## speA, Biosynthetic arginine decarboxylase, Yersinia pestis

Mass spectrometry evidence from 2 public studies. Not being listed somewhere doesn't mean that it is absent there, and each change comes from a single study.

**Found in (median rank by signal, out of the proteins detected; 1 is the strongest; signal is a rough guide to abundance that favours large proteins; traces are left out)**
• cultured cells: rank 200 of 1600 (1 study)
• flea proventriculus (Yersinia pestis with Xenopsylla cheopis): rank 320 of 1300 (1 study)

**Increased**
• Yersinia pestis KIM10+ grown in LB broth at 37 °C to mid-exponential phase | hdfR deletion vs wild type, grown at 37 °C | 1.8-fold (n=5)